# Macaca fascicularis TPM1 – Tropomyosin 1

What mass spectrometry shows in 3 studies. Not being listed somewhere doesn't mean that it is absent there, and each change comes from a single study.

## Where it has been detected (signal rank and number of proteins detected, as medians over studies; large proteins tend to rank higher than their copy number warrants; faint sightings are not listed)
spinal cord: no. 600 of 5200 (1 study)
cerebral cortex: no. 700 of 5300 (1 study)
liver: no. 1000 of 4300 (1 study)

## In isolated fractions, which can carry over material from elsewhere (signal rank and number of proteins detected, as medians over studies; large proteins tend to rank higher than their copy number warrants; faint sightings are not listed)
cerebral cortex, synaptosomes: no. 280 of 7900 (1 study)